Title: PTGES2 (Prostaglandin E synthase 2), Felis catus

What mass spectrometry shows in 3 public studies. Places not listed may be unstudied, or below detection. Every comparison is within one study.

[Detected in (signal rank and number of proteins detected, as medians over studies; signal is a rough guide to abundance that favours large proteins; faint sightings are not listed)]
- renal cortex	#890 of 2600 (1 study)
- skeletal muscle	#840 of 2100 (1 study)
- renal medulla	#1100 of 2400 (1 study)
- oocytes	#1400 of 3200 (1 study)